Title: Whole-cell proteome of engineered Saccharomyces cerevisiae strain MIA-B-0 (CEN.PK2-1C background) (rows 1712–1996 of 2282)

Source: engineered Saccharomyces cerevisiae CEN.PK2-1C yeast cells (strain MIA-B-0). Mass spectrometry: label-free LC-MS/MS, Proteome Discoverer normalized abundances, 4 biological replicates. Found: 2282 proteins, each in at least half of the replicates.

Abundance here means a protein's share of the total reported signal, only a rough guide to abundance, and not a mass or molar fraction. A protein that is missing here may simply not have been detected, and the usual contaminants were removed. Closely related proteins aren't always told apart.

{"symbol": "KNS1", "protein id": "P32350", "share (ppm)": 15, "seen in": "4/4"}
{"symbol": "SNC2", "protein id": "P33328", "share (ppm)": 15, "seen in": "4/4"}
{"symbol": "CAT5", "protein id": "P41735", "share (ppm)": 15, "seen in": "4/4"}
{"symbol": "IES4", "protein id": "Q08561", "share (ppm)": 15, "seen in": "4/4"}
{"symbol": "FBP26", "protein id": "P32604", "share (ppm)": 15, "seen in": "4/4"}
{"symbol": "RRS1", "protein id": "Q08746", "share (ppm)": 15, "seen in": "4/4"}
{"symbol": "YIM1", "protein id": "P28625", "share (ppm)": 14, "seen in": "4/4"}
{"symbol": "RPD3", "protein id": "P32561", "share (ppm)": 14, "seen in": "4/4"}
{"symbol": "INO80", "protein id": "P53115", "share (ppm)": 14, "seen in": "4/4"}
{"symbol": "ECM19", "protein id": "Q06011", "share (ppm)": 14, "seen in": "4/4"}
{"symbol": "SEC72", "protein id": "P39742", "share (ppm)": 14, "seen in": "4/4"}
{"symbol": "SAP155", "protein id": "P43612", "share (ppm)": 14, "seen in": "4/4"}
{"symbol": "COX14", "protein id": "P39103", "share (ppm)": 14, "seen in": "4/4"}
{"symbol": "TLG1", "protein id": "Q03322", "share (ppm)": 14, "seen in": "4/4"}
{"symbol": "RRP46", "protein id": "P53256", "share (ppm)": 14, "seen in": "4/4"}
{"symbol": "RPB9", "protein id": "P27999", "share (ppm)": 14, "seen in": "4/4"}
{"symbol": "MAK21", "protein id": "Q12176", "share (ppm)": 14, "seen in": "4/4"}
{"symbol": "VPS75", "protein id": "P53853", "share (ppm)": 14, "seen in": "4/4"}
{"symbol": "CIR2", "protein id": "Q08822", "share (ppm)": 14, "seen in": "4/4"}
{"symbol": "MHP1", "protein id": "P43638", "share (ppm)": 14, "seen in": "4/4"}
{"symbol": "RLP24", "protein id": "Q07915", "share (ppm)": 14, "seen in": "4/4"}
{"symbol": "JAC1", "protein id": "P53193", "share (ppm)": 14, "seen in": "4/4"}
{"symbol": "AIM3", "protein id": "P38266", "share (ppm)": 14, "seen in": "4/4"}
{"symbol": "PHA2", "protein id": "P32452", "share (ppm)": 14, "seen in": "4/4"}
{"symbol": "RIO2", "protein id": "P40160", "share (ppm)": 14, "seen in": "4/4"}
{"symbol": "CCA1", "protein id": "P21269", "share (ppm)": 14, "seen in": "4/4"}
{"symbol": "CPR2", "protein id": "P23285", "share (ppm)": 14, "seen in": "4/4"}
{"symbol": "SDH4", "protein id": "P37298", "share (ppm)": 14, "seen in": "4/4"}
{"symbol": "TBF1", "protein id": "Q02457", "share (ppm)": 14, "seen in": "4/4"}
{"symbol": "SWD2", "protein id": "P36104", "share (ppm)": 14, "seen in": "4/4"}
{"symbol": "ZRT3", "protein id": "P34240", "share (ppm)": 14, "seen in": "4/4"}
{"symbol": "SEC62", "protein id": "P21825", "share (ppm)": 14, "seen in": "4/4"}
{"symbol": "YNL040W", "protein id": "P53960", "share (ppm)": 14, "seen in": "4/4"}
{"symbol": "LEC1", "protein id": "Q06839", "share (ppm)": 14, "seen in": "4/4"}
{"symbol": "CDC39", "protein id": "P25655", "share (ppm)": 14, "seen in": "4/4"}
{"symbol": "RPB5", "protein id": "P20434", "share (ppm)": 14, "seen in": "4/4"}
{"symbol": "AIM36", "protein id": "Q03798", "share (ppm)": 14, "seen in": "4/4"}
{"symbol": "YML079W", "protein id": "Q03629", "share (ppm)": 14, "seen in": "4/4"}
{"symbol": "CUE1", "protein id": "P38428", "share (ppm)": 14, "seen in": "4/4"}
{"symbol": "ENT5", "protein id": "Q03769", "share (ppm)": 14, "seen in": "4/4"}
{"symbol": "GCD10", "protein id": "P41814", "share (ppm)": 14, "seen in": "4/4"}
{"symbol": "ADR1", "protein id": "P07248", "share (ppm)": 13, "seen in": "4/4"}
{"symbol": "MRX3", "protein id": "P38172", "share (ppm)": 13, "seen in": "4/4"}
{"symbol": "RRP14", "protein id": "P36080", "share (ppm)": 13, "seen in": "4/4"}
{"symbol": "HOS3", "protein id": "Q02959", "share (ppm)": 13, "seen in": "4/4"}
{"symbol": "STR3", "protein id": "P53101", "share (ppm)": 13, "seen in": "4/4"}
{"symbol": "ICP55", "protein id": "P40051", "share (ppm)": 13, "seen in": "4/4"}
{"symbol": "RSC3", "protein id": "Q06639", "share (ppm)": 13, "seen in": "4/4"}
{"symbol": "DFM1", "protein id": "Q12743", "share (ppm)": 13, "seen in": "4/4"}
{"symbol": "RPL15B", "protein id": "P54780", "share (ppm)": 13, "seen in": "4/4"}
{"symbol": "YSP3", "protein id": "P25036", "share (ppm)": 13, "seen in": "4/4"}
{"symbol": "NUP100", "protein id": "Q02629", "share (ppm)": 13, "seen in": "4/4"}
{"symbol": "MRPS12", "protein id": "P53732", "share (ppm)": 13, "seen in": "4/4"}
{"symbol": "ARP5", "protein id": "P53946", "share (ppm)": 13, "seen in": "4/4"}
{"symbol": "DIS3", "protein id": "Q08162", "share (ppm)": 13, "seen in": "4/4"}
{"symbol": "VPS74", "protein id": "Q06385", "share (ppm)": 13, "seen in": "4/4"}
{"symbol": "IMO32", "protein id": "P53219", "share (ppm)": 13, "seen in": "4/4"}
{"symbol": "SLT2", "protein id": "Q00772", "share (ppm)": 13, "seen in": "4/4"}
{"symbol": "TIM17", "protein id": "P39515", "share (ppm)": 13, "seen in": "4/4"}
{"symbol": "HAT1", "protein id": "Q12341", "share (ppm)": 13, "seen in": "4/4"}
{"symbol": "MDL2", "protein id": "P33311", "share (ppm)": 13, "seen in": "4/4"}
{"symbol": "UTP4", "protein id": "Q06679", "share (ppm)": 13, "seen in": "4/4"}
{"symbol": "COQ11", "protein id": "Q05892", "share (ppm)": 13, "seen in": "4/4"}
{"symbol": "PAL1", "protein id": "Q05518", "share (ppm)": 13, "seen in": "4/4"}
{"symbol": "RFC4", "protein id": "P40339", "share (ppm)": 13, "seen in": "4/4"}
{"symbol": "STE20", "protein id": "Q03497", "share (ppm)": 13, "seen in": "4/4"}
{"symbol": "NUP53", "protein id": "Q03790", "share (ppm)": 13, "seen in": "4/4"}
{"symbol": "RIA1", "protein id": "P53893", "share (ppm)": 13, "seen in": "4/4"}
{"symbol": "TCB2", "protein id": "P48231", "share (ppm)": 13, "seen in": "4/4"}
{"symbol": "PTC1", "protein id": "P35182", "share (ppm)": 13, "seen in": "4/4"}
{"symbol": "ATG3", "protein id": "P40344", "share (ppm)": 13, "seen in": "4/4"}
{"symbol": "STE4", "protein id": "P18851", "share (ppm)": 13, "seen in": "4/4"}
{"symbol": "BRR2", "protein id": "P32639", "share (ppm)": 13, "seen in": "4/4"}
{"symbol": "HSF1", "protein id": "P10961", "share (ppm)": 13, "seen in": "4/4"}
{"symbol": "ATG21", "protein id": "Q02887", "share (ppm)": 13, "seen in": "4/4"}
{"symbol": "PPH22", "protein id": "P23595", "share (ppm)": 13, "seen in": "4/4"}
{"symbol": "MZM1", "protein id": "Q03429", "share (ppm)": 13, "seen in": "4/4"}
{"symbol": "DIG1", "protein id": "Q03063", "share (ppm)": 12, "seen in": "4/4"}
{"symbol": "MSH2", "protein id": "P25847", "share (ppm)": 12, "seen in": "4/4"}
{"symbol": "YIL077C", "protein id": "P40508", "share (ppm)": 12, "seen in": "4/4"}
{"symbol": "RPS0A", "protein id": "P32905", "share (ppm)": 12, "seen in": "4/4"}
{"symbol": "HIS6", "protein id": "P40545", "share (ppm)": 12, "seen in": "4/4"}
{"symbol": "BEM1", "protein id": "P29366", "share (ppm)": 12, "seen in": "4/4"}
{"symbol": "SKI3", "protein id": "P17883", "share (ppm)": 12, "seen in": "4/4"}
{"symbol": "MAL31", "protein id": "P38156", "share (ppm)": 12, "seen in": "4/4"}
{"symbol": "TY1B-GR1", "protein id": "Q12141", "share (ppm)": 12, "seen in": "4/4"}
{"symbol": "SPB1", "protein id": "P25582", "share (ppm)": 12, "seen in": "4/4"}
{"symbol": "YNR021W", "protein id": "P53723", "share (ppm)": 12, "seen in": "4/4"}
{"symbol": "SGM1", "protein id": "P47166", "share (ppm)": 12, "seen in": "4/4"}
{"symbol": "TFG1", "protein id": "P41895", "share (ppm)": 12, "seen in": "4/4"}
{"symbol": "POM34", "protein id": "Q12445", "share (ppm)": 12, "seen in": "4/4"}
{"symbol": "ARO10", "protein id": "Q06408", "share (ppm)": 12, "seen in": "4/4"}
{"symbol": "CLP1", "protein id": "Q08685", "share (ppm)": 12, "seen in": "4/4"}
{"symbol": "HIF1", "protein id": "Q12373", "share (ppm)": 12, "seen in": "4/4"}
{"symbol": "ATG20", "protein id": "Q07528", "share (ppm)": 12, "seen in": "4/4"}
{"symbol": "ERG11", "protein id": "P10614", "share (ppm)": 12, "seen in": "4/4"}
{"symbol": "APL4", "protein id": "Q12028", "share (ppm)": 12, "seen in": "4/4"}
{"symbol": "YGR117C", "protein id": "P53270", "share (ppm)": 12, "seen in": "4/4"}
{"symbol": "NMA2", "protein id": "P53204", "share (ppm)": 12, "seen in": "4/4"}
{"symbol": "KTR4", "protein id": "P38131", "share (ppm)": 12, "seen in": "4/4"}
{"symbol": "BOS1", "protein id": "P25385", "share (ppm)": 12, "seen in": "4/4"}
{"symbol": "PTI1", "protein id": "P39927", "share (ppm)": 12, "seen in": "4/4"}
{"symbol": "YER152C", "protein id": "P10356", "share (ppm)": 12, "seen in": "4/4"}
{"symbol": "YER034W", "protein id": "P40022", "share (ppm)": 12, "seen in": "4/4"}
{"symbol": "RXT2", "protein id": "P38255", "share (ppm)": 12, "seen in": "4/4"}
{"symbol": "SSF1", "protein id": "P38789", "share (ppm)": 12, "seen in": "4/4"}
{"symbol": "MRPL31", "protein id": "P14063", "share (ppm)": 12, "seen in": "4/4"}
{"symbol": "ERP2", "protein id": "P39704", "share (ppm)": 12, "seen in": "4/4"}
{"symbol": "STT3", "protein id": "P39007", "share (ppm)": 11, "seen in": "4/4"}
{"symbol": "NOG1", "protein id": "Q02892", "share (ppm)": 11, "seen in": "4/4"}
{"symbol": "TRS31", "protein id": "Q03337", "share (ppm)": 11, "seen in": "4/4"}
{"symbol": "IMD2", "protein id": "P38697", "share (ppm)": 11, "seen in": "4/4"}
{"symbol": "NAM7", "protein id": "P30771", "share (ppm)": 11, "seen in": "4/4"}
{"symbol": "CHD1", "protein id": "P32657", "share (ppm)": 11, "seen in": "4/4"}
{"symbol": "NSA1", "protein id": "P53136", "share (ppm)": 11, "seen in": "4/4"}
{"symbol": "BIK1", "protein id": "P11709", "share (ppm)": 11, "seen in": "4/4"}
{"symbol": "DPB4", "protein id": "Q04603", "share (ppm)": 11, "seen in": "4/4"}
{"symbol": "HSK3", "protein id": "P69852", "share (ppm)": 11, "seen in": "4/4"}
{"symbol": "SEC65", "protein id": "P29478", "share (ppm)": 11, "seen in": "4/4"}
{"symbol": "PAN6", "protein id": "P40459", "share (ppm)": 11, "seen in": "4/4"}
{"symbol": "MAK5", "protein id": "P38112", "share (ppm)": 11, "seen in": "4/4"}
{"symbol": "SPC19", "protein id": "Q03954", "share (ppm)": 11, "seen in": "4/4"}
{"symbol": "GNA1", "protein id": "P43577", "share (ppm)": 11, "seen in": "4/4"}
{"symbol": "MRP49", "protein id": "P32388", "share (ppm)": 11, "seen in": "4/4"}
{"symbol": "CAB3", "protein id": "P36076", "share (ppm)": 11, "seen in": "4/4"}
{"symbol": "RNA15", "protein id": "P25299", "share (ppm)": 11, "seen in": "4/4"}
{"symbol": "LAS17", "protein id": "Q12446", "share (ppm)": 11, "seen in": "4/4"}
{"symbol": "IMP4", "protein id": "P53941", "share (ppm)": 11, "seen in": "4/4"}
{"symbol": "SEC61", "protein id": "P32915", "share (ppm)": 11, "seen in": "4/4"}
{"symbol": "RRP1", "protein id": "P35178", "share (ppm)": 11, "seen in": "4/4"}
{"symbol": "FAT1", "protein id": "P38225", "share (ppm)": 11, "seen in": "4/4"}
{"symbol": "SNF4", "protein id": "P12904", "share (ppm)": 11, "seen in": "4/4"}
{"symbol": "EPS1", "protein id": "P40557", "share (ppm)": 11, "seen in": "4/4"}
{"symbol": "RTT106", "protein id": "P40161", "share (ppm)": 11, "seen in": "4/4"}
{"symbol": "DBF20", "protein id": "P32328", "share (ppm)": 11, "seen in": "4/4"}
{"symbol": "NUS1", "protein id": "Q12063", "share (ppm)": 11, "seen in": "4/4"}
{"symbol": "NAM9", "protein id": "P27929", "share (ppm)": 11, "seen in": "4/4"}
{"symbol": "MRPL51", "protein id": "Q06090", "share (ppm)": 11, "seen in": "4/4"}
{"symbol": "TRR2", "protein id": "P38816", "share (ppm)": 11, "seen in": "4/4"}
{"symbol": "MGR1", "protein id": "P25573", "share (ppm)": 11, "seen in": "4/4"}
{"symbol": "SIS2", "protein id": "P36024", "share (ppm)": 11, "seen in": "4/4"}
{"symbol": "RGI2", "protein id": "P40188", "share (ppm)": 11, "seen in": "4/4"}
{"symbol": "SYH1", "protein id": "Q02875", "share (ppm)": 11, "seen in": "4/4"}
{"symbol": "RPA43", "protein id": "P46669", "share (ppm)": 11, "seen in": "4/4"}
{"symbol": "REF2", "protein id": "P42073", "share (ppm)": 11, "seen in": "4/4"}
{"symbol": "ENP1", "protein id": "P38333", "share (ppm)": 11, "seen in": "4/4"}
{"symbol": "ALD2", "protein id": "P47771", "share (ppm)": 11, "seen in": "4/4"}
{"symbol": "YMR114C", "protein id": "Q04471", "share (ppm)": 11, "seen in": "4/4"}
{"symbol": "MRPL27", "protein id": "P36526", "share (ppm)": 11, "seen in": "4/4"}
{"symbol": "DBP9", "protein id": "Q06218", "share (ppm)": 11, "seen in": "4/4"}
{"symbol": "SEC8", "protein id": "P32855", "share (ppm)": 11, "seen in": "4/4"}
{"symbol": "BOI2", "protein id": "P39969", "share (ppm)": 11, "seen in": "4/4"}
{"symbol": "USO1", "protein id": "P25386", "share (ppm)": 11, "seen in": "4/4"}
{"symbol": "YCL012C", "protein id": "Q8J0M4", "share (ppm)": 11, "seen in": "4/4"}
{"symbol": "PHO86", "protein id": "P46956", "share (ppm)": 11, "seen in": "4/4"}
{"symbol": "DAK2", "protein id": "P43550", "share (ppm)": 11, "seen in": "4/4"}
{"symbol": "PUF3", "protein id": "Q07807", "share (ppm)": 11, "seen in": "4/4"}
{"symbol": "GDH3", "protein id": "P39708", "share (ppm)": 11, "seen in": "4/4"}
{"symbol": "OCA1", "protein id": "P50946", "share (ppm)": 11, "seen in": "4/4"}
{"symbol": "NAB6", "protein id": "Q03735", "share (ppm)": 10, "seen in": "4/4"}
{"symbol": "MPP10", "protein id": "P47083", "share (ppm)": 10, "seen in": "4/4"}
{"symbol": "PFK26", "protein id": "P40433", "share (ppm)": 10, "seen in": "4/4"}
{"symbol": "ANP1", "protein id": "P32629", "share (ppm)": 10, "seen in": "4/4"}
{"symbol": "RPO31", "protein id": "P04051", "share (ppm)": 10, "seen in": "4/4"}
{"symbol": "MET13", "protein id": "P53128", "share (ppm)": 10, "seen in": "4/4"}
{"symbol": "DIC1", "protein id": "Q06143", "share (ppm)": 10, "seen in": "4/4"}
{"symbol": "SCO1", "protein id": "P23833", "share (ppm)": 10, "seen in": "4/4"}
{"symbol": "PKC1", "protein id": "P24583", "share (ppm)": 10, "seen in": "4/4"}
{"symbol": "AFG1", "protein id": "P32317", "share (ppm)": 10, "seen in": "4/4"}
{"symbol": "MPC3", "protein id": "P53311", "share (ppm)": 10, "seen in": "4/4"}
{"symbol": "NAT5", "protein id": "Q08689", "share (ppm)": 10, "seen in": "4/4"}
{"symbol": "IAH1", "protein id": "P41734", "share (ppm)": 10, "seen in": "4/4"}
{"symbol": "AST2", "protein id": "P39945", "share (ppm)": 10, "seen in": "4/4"}
{"symbol": "YNL035C", "protein id": "P53962", "share (ppm)": 10, "seen in": "4/4"}
{"symbol": "YMC1", "protein id": "P32331", "share (ppm)": 10, "seen in": "4/4"}
{"symbol": "APM3", "protein id": "P38153", "share (ppm)": 10, "seen in": "4/4"}
{"symbol": "GAL83", "protein id": "Q04739", "share (ppm)": 10, "seen in": "4/4"}
{"symbol": "BPT1", "protein id": "P14772", "share (ppm)": 10, "seen in": "4/4"}
{"symbol": "UBX7", "protein id": "P38349", "share (ppm)": 10, "seen in": "4/4"}
{"symbol": "UTP14", "protein id": "Q04500", "share (ppm)": 10, "seen in": "4/4"}
{"symbol": "SEC9", "protein id": "P40357", "share (ppm)": 10, "seen in": "4/4"}
{"symbol": "CKS1", "protein id": "P20486", "share (ppm)": 10, "seen in": "4/4"}
{"symbol": "APL5", "protein id": "Q08951", "share (ppm)": 10, "seen in": "4/4"}
{"symbol": "EMP70", "protein id": "P32802", "share (ppm)": 9.9, "seen in": "4/4"}
{"symbol": "NAN1", "protein id": "Q02931", "share (ppm)": 9.9, "seen in": "4/4"}
{"symbol": "IMG2", "protein id": "P25642", "share (ppm)": 9.9, "seen in": "4/4"}
{"symbol": "KRR1", "protein id": "P25586", "share (ppm)": 9.9, "seen in": "4/4"}
{"symbol": "TAF4", "protein id": "P50105", "share (ppm)": 9.8, "seen in": "4/4"}
{"symbol": "NPL4", "protein id": "P33755", "share (ppm)": 9.8, "seen in": "4/4"}
{"symbol": "RCF2", "protein id": "P53721", "share (ppm)": 9.8, "seen in": "3/4"}
{"symbol": "CST6", "protein id": "P40535", "share (ppm)": 9.8, "seen in": "4/4"}
{"symbol": "NAT2", "protein id": "P37293", "share (ppm)": 9.8, "seen in": "4/4"}
{"symbol": "MHR1", "protein id": "Q06630", "share (ppm)": 9.7, "seen in": "4/4"}
{"symbol": "UTP22", "protein id": "P53254", "share (ppm)": 9.7, "seen in": "4/4"}
{"symbol": "MSI1", "protein id": "P13712", "share (ppm)": 9.7, "seen in": "4/4"}
{"symbol": "GPI16", "protein id": "P38875", "share (ppm)": 9.7, "seen in": "4/4"}
{"symbol": "TOM7", "protein id": "P53507", "share (ppm)": 9.6, "seen in": "4/4"}
{"symbol": "IML2", "protein id": "P47031", "share (ppm)": 9.6, "seen in": "4/4"}
{"symbol": "SAP30", "protein id": "P38429", "share (ppm)": 9.6, "seen in": "4/4"}
{"symbol": "HOC1", "protein id": "P47124", "share (ppm)": 9.5, "seen in": "4/4"}
{"symbol": "TYR1", "protein id": "P20049", "share (ppm)": 9.5, "seen in": "4/4"}
{"symbol": "EXG2", "protein id": "P52911", "share (ppm)": 9.5, "seen in": "4/4"}
{"symbol": "SRB6", "protein id": "P32570", "share (ppm)": 9.4, "seen in": "4/4"}
{"symbol": "UBC7", "protein id": "Q02159", "share (ppm)": 9.4, "seen in": "4/4"}
{"symbol": "VAM7", "protein id": "P32912", "share (ppm)": 9.4, "seen in": "4/4"}
{"symbol": "RRP42", "protein id": "Q12277", "share (ppm)": 9.3, "seen in": "4/4"}
{"symbol": "NSA2", "protein id": "P40078", "share (ppm)": 9.3, "seen in": "4/4"}
{"symbol": "MRP17", "protein id": "P28778", "share (ppm)": 9.3, "seen in": "4/4"}
{"symbol": "NHP10", "protein id": "Q03435", "share (ppm)": 9.3, "seen in": "4/4"}
{"symbol": "YCK3", "protein id": "P39962", "share (ppm)": 9.3, "seen in": "4/4"}
{"symbol": "TPO3", "protein id": "Q06451", "share (ppm)": 9.2, "seen in": "4/4"}
{"symbol": "NOP15", "protein id": "P53927", "share (ppm)": 9.2, "seen in": "4/4"}
{"symbol": "CDC8", "protein id": "P00572", "share (ppm)": 9.2, "seen in": "4/4"}
{"symbol": "SMD1", "protein id": "Q02260", "share (ppm)": 9.2, "seen in": "4/4"}
{"symbol": "VIP1", "protein id": "Q06685", "share (ppm)": 9.2, "seen in": "4/4"}
{"symbol": "YIL055C", "protein id": "P40523", "share (ppm)": 9.1, "seen in": "4/4"}
{"symbol": "TFG2", "protein id": "P41896", "share (ppm)": 9.1, "seen in": "4/4"}
{"symbol": "GCN3", "protein id": "P14741", "share (ppm)": 9.1, "seen in": "4/4"}
{"symbol": "UME1", "protein id": "Q03010", "share (ppm)": 9, "seen in": "4/4"}
{"symbol": "CCR4", "protein id": "P31384", "share (ppm)": 9, "seen in": "4/4"}
{"symbol": "BMS1", "protein id": "Q08965", "share (ppm)": 9, "seen in": "4/4"}
{"symbol": "RSC2", "protein id": "Q06488", "share (ppm)": 8.9, "seen in": "4/4"}
{"symbol": "RAD27", "protein id": "P26793", "share (ppm)": 8.9, "seen in": "4/4"}
{"symbol": "YGR126W", "protein id": "P53274", "share (ppm)": 8.8, "seen in": "4/4"}
{"symbol": "LCB1", "protein id": "P25045", "share (ppm)": 8.8, "seen in": "4/4"}
{"symbol": "GIS1", "protein id": "Q03833", "share (ppm)": 8.8, "seen in": "4/4"}
{"symbol": "BNA4", "protein id": "P38169", "share (ppm)": 8.8, "seen in": "4/4"}
{"symbol": "MBR1", "protein id": "P23493", "share (ppm)": 8.8, "seen in": "4/4"}
{"symbol": "CTR9", "protein id": "P89105", "share (ppm)": 8.8, "seen in": "4/4"}
{"symbol": "UBC9", "protein id": "P50623", "share (ppm)": 8.8, "seen in": "4/4"}
{"symbol": "LAC1", "protein id": "P28496", "share (ppm)": 8.7, "seen in": "4/4"}
{"symbol": "RSM18", "protein id": "P40033", "share (ppm)": 8.7, "seen in": "4/4"}
{"symbol": "UTP8", "protein id": "P53276", "share (ppm)": 8.7, "seen in": "4/4"}
{"symbol": "KTI12", "protein id": "P34253", "share (ppm)": 8.6, "seen in": "4/4"}
{"symbol": "NMA1", "protein id": "Q06178", "share (ppm)": 8.6, "seen in": "4/4"}
{"symbol": "URA3", "protein id": "P03962", "share (ppm)": 8.6, "seen in": "4/4"}
{"symbol": "RRP9", "protein id": "Q06506", "share (ppm)": 8.6, "seen in": "4/4"}
{"symbol": "PHO2", "protein id": "P07269", "share (ppm)": 8.6, "seen in": "4/4"}
{"symbol": "PEX30", "protein id": "Q06169", "share (ppm)": 8.5, "seen in": "4/4"}
{"symbol": "HAL5", "protein id": "P38970", "share (ppm)": 8.5, "seen in": "4/4"}
{"symbol": "NCA2", "protein id": "Q12374", "share (ppm)": 8.5, "seen in": "4/4"}
{"symbol": "MRPL10", "protein id": "P36520", "share (ppm)": 8.4, "seen in": "4/4"}
{"symbol": "ERV2", "protein id": "Q12284", "share (ppm)": 8.4, "seen in": "4/4"}
{"symbol": "NUP157", "protein id": "P40064", "share (ppm)": 8.3, "seen in": "4/4"}
{"symbol": "FPK1", "protein id": "P53739", "share (ppm)": 8.3, "seen in": "4/4"}
{"symbol": "MAF1", "protein id": "P41910", "share (ppm)": 8.2, "seen in": "4/4"}
{"symbol": "RPC82", "protein id": "P32349", "share (ppm)": 8.2, "seen in": "4/4"}
{"symbol": "PGD1", "protein id": "P40356", "share (ppm)": 8.2, "seen in": "4/4"}
{"symbol": "PAM1", "protein id": "P37304", "share (ppm)": 8.2, "seen in": "4/4"}
{"symbol": "SEA4", "protein id": "P38164", "share (ppm)": 8.2, "seen in": "4/4"}
{"symbol": "DOS2", "protein id": "P54858", "share (ppm)": 8.1, "seen in": "4/4"}
{"symbol": "FKS1", "protein id": "P38631", "share (ppm)": 8.1, "seen in": "4/4"}
{"symbol": "POM152", "protein id": "P39685", "share (ppm)": 8.1, "seen in": "4/4"}
{"symbol": "MIC12", "protein id": "P38341", "share (ppm)": 8.1, "seen in": "4/4"}
{"symbol": "PSD1", "protein id": "P39006", "share (ppm)": 8.1, "seen in": "4/4"}
{"symbol": "ASG1", "protein id": "P40467", "share (ppm)": 8, "seen in": "4/4"}
{"symbol": "TOP2", "protein id": "P06786", "share (ppm)": 8, "seen in": "4/4"}
{"symbol": "MOG1", "protein id": "P47123", "share (ppm)": 8, "seen in": "4/4"}
{"symbol": "AFG3", "protein id": "P39925", "share (ppm)": 8, "seen in": "4/4"}
{"symbol": "TGL1", "protein id": "P34163", "share (ppm)": 8, "seen in": "4/4"}
{"symbol": "SAM37", "protein id": "P50110", "share (ppm)": 8, "seen in": "4/4"}
{"symbol": "ERV46", "protein id": "P39727", "share (ppm)": 7.9, "seen in": "4/4"}
{"symbol": "PGC1", "protein id": "Q08959", "share (ppm)": 7.9, "seen in": "4/4"}
{"symbol": "POL31", "protein id": "P46957", "share (ppm)": 7.9, "seen in": "4/4"}
{"symbol": "HBS1", "protein id": "P32769", "share (ppm)": 7.9, "seen in": "4/4"}
{"symbol": "RIB1", "protein id": "P38066", "share (ppm)": 7.9, "seen in": "4/4"}
{"symbol": "JEN1", "protein id": "P36035", "share (ppm)": 7.8, "seen in": "4/4"}
{"symbol": "CYR1", "protein id": "P08678", "share (ppm)": 7.8, "seen in": "4/4"}
{"symbol": "BIO4", "protein id": "P53630", "share (ppm)": 7.8, "seen in": "4/4"}
{"symbol": "SEC3", "protein id": "P33332", "share (ppm)": 7.7, "seen in": "4/4"}
{"symbol": "MDV1", "protein id": "P47025", "share (ppm)": 7.7, "seen in": "4/4"}
{"symbol": "INM2", "protein id": "Q05533", "share (ppm)": 7.7, "seen in": "4/4"}
{"symbol": "AVT1", "protein id": "P47082", "share (ppm)": 7.7, "seen in": "4/4"}
{"symbol": "MCM5", "protein id": "P29496", "share (ppm)": 7.7, "seen in": "4/4"}
{"symbol": "HEM14", "protein id": "P40012", "share (ppm)": 7.7, "seen in": "4/4"}
{"symbol": "IES1", "protein id": "P43579", "share (ppm)": 7.7, "seen in": "4/4"}
{"symbol": "YPT32", "protein id": "P51996", "share (ppm)": 7.6, "seen in": "4/4"}
{"symbol": "PIN4", "protein id": "P34217", "share (ppm)": 7.6, "seen in": "4/4"}
{"symbol": "EMW1", "protein id": "P42842", "share (ppm)": 7.6, "seen in": "4/4"}
{"symbol": "PRI1", "protein id": "P10363", "share (ppm)": 7.5, "seen in": "4/4"}
{"symbol": "SAC7", "protein id": "P17121", "share (ppm)": 7.5, "seen in": "4/4"}
{"symbol": "GPC1", "protein id": "P48236", "share (ppm)": 7.5, "seen in": "4/4"}
{"symbol": "COA4", "protein id": "Q05809", "share (ppm)": 7.5, "seen in": "4/4"}
{"symbol": "MTF2", "protein id": "P10849", "share (ppm)": 7.4, "seen in": "4/4"}
{"symbol": "DNF1", "protein id": "P32660", "share (ppm)": 7.3, "seen in": "4/4"}